## GEL complex subunit OPTI (Rab5if), Mus musculus [Q9CQT9]

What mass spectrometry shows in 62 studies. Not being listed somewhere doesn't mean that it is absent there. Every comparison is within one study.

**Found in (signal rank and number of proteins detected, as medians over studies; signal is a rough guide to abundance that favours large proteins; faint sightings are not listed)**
* IMG microglial cells [#1800 of 7700 (2 studies, 990 to 2700)]
* hepatocytes [#1900 of 6600 (3 studies, 1200 to 4800)]
* hematopoietic progenitor cells [#1900 of 6600 (1 study)]
* colon [#2500 of 9400 (2 studies, 1500 to 3400)]
* colon epithelial cells [#2300 of 7700 (1 study)]
* cultured microglia [#2200 of 7000 (1 study)]
* BV-2 cells [#2500 of 8100 (1 study)]
* hepatoma cells [#2900 of 8600 (1 study)]
* late 1-cell embryo [#2700 of 5200 (2 studies, 2200 to 3200)]
* MII oocytes [#2800 of 5200 (2 studies, 2500 to 3000)]
* CD8+ T cells [#3600 of 7500 (2 studies, 2700 to 4400)]
* spinal cord stem cell cultures [#3600 of 7700 (1 study)]
* ML-1 cells [#3500 of 7000 (1 study)]
* late 2-cell embryo [#3000 of 5200 (2 studies, 2500 to 3600)]
* liver [#3400 of 6200 (17 studies, middle half 2600 to 3600)]
* brown adipose tissue [#3600 of 7000 (2 studies, 2500 to 4800)]
* embryonic stem cells [#3300 of 5800 (2 studies, 2700 to 3900)]
* bone marrow-derived macrophages [#3600 of 6400 (4 studies, 2900 to 4800)]
* BMA3.1A7 cells [#3400 of 5500 (1 study)]
* dorsal root ganglion [#4300 of 8800 (2 studies, 4200 to 4300)]
* B16-F10 cells [#3900 of 7400 (1 study)]
* leukemia stem cells [#3600 of 6100 (2 studies, 1500 to 5700)]
* heart left ventricle [#3300 of 5000 (1 study)]
* embryonic fibroblasts [#4100 of 7600 (6 studies, 2100 to 5000)]
* spleen [#4400 of 8600 (2 studies, 3600 to 5100)]
* kidney [#4500 of 9000 (2 studies, 4200 to 4700)]
* brain [#4900 of 11000 (1 study)]
* tenocytes [#3800 of 6200 (1 study)]
* J774A.1 cells [#3800 of 5900 (1 study)]
* blood progenitor cells [#4500 of 8300 (1 study)]
* colon epithelium (Mus musculus with Citrobacter rodentium) [#4300 of 6300 (1 study)]
* lung [#5400 of 9700 (1 study)]
* ovary [#5100 of 7900 (1 study)]
* cortical neurons [#5600 of 8600 (1 study)]

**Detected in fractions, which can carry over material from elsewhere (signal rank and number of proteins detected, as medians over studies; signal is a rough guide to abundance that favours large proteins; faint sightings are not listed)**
* brain microvessels, microvascular fragments [#1900 of 9100 (1 study)]
* embryonic stem cells, nucleus [#1900 of 6700 (1 study)]
* bone marrow, membranes [#2500 of 8900 (1 study)]

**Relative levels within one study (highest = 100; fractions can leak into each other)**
* blastocyst 100, MII oocytes 64, late 1-cell embryo 50, late 2-cell embryo 43, down to morula 33

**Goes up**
* primary CD4+ T cells from mice transduced with an empty vector | CD3/CD28 activation for 48 h vs non-stimulated, empty vector | 1.5-fold (n=4)
* macrophages differentiated in culture from mouse Hoxb8 progenitors with M-CSF | LPS (100 ng/ml, 24 h) vs untrained | 2-fold (n=4)
* macrophages differentiated in culture from mouse Hoxb8 progenitors with M-CSF | poly(I:C) (10 µg/ml, 24 h) vs untrained | 2.4-fold (n=4)

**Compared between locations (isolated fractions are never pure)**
* Mus musculus | dorsal spinal cord vs dorsal root ganglia | 1.6-fold lower (n=6)
* Mus musculus | liver vs brain | 1.7-fold higher (n=2)